== At5g02050 (At5g02050) in Arabidopsis thaliana ==

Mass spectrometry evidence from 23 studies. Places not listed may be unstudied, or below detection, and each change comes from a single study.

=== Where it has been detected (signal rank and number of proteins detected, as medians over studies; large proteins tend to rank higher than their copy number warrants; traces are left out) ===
• mature pollen | rank 220 of 3700 (1 study)
• shoot | rank 1200 of 6100 (2 studies, 880 to 1600)
• root | rank 1300 of 7100 (4 studies, 920 to 2100)
• whole plant | rank 2100 of 7700 (2 studies, 1700 to 2400)
• leaf epidermis | rank 1600 of 3700 (1 study)
• seedling | rank 2100 of 5200 (10 studies, middle half 1600 to 2300)
• seed | rank 2300 of 4600 (2 studies, 930 to 3700)
• leaf epidermis (Arabidopsis thaliana with Fusarium graminearum) | rank 2100 of 3600 (1 study)
• cell suspension culture | rank 3100 of 4800 (1 study)

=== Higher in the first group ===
• leaves of mature rosette of Arabidopsis thaliana | ciaf1-1 mutant vs wild type Col-0 | 1.4-fold (n=2)
• seeds of Arabidopsis thaliana Col-0 | 26 h vs 6 h after imbibition | 3.5-fold (n=3)
• seeds of Arabidopsis thaliana accession Cvi-0 | imbibed (48 h) vs after-ripened seeds, monosomal fraction | 4-fold (n=3)

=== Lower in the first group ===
• seeds of Arabidopsis thaliana accession Cvi-0 vs seeds of Arabidopsis thaliana accession Col-0 | Cvi-0 vs Col-0, freshly harvested seeds, monosomal fraction | quantified only in Col FH mono (n=3)
• whole seedlings of Arabidopsis thaliana Col-0 grown 3 days in the dark | 72 h white light vs 0 h (etiolated) | 1.6-fold (n=3)
• Arabidopsis thaliana plants | nitrogen starvation vs control with nitrogen, in atg5 knockout | 3.2-fold (n=4)

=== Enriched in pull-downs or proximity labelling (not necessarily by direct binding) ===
• streptavidin pull-downs of mitochondria from Arabidopsis thaliana root cell cultures | MTF BirA mitochondrial pull-down vs wild-type control pull-down | 3.4-fold (n=3)
• mRACE affinity purifications from Arabidopsis thaliana root cultures | mRACE pull-down of MTF-labelled mitochondria vs wild-type negative control, root cultures | 3.9-fold (n=3)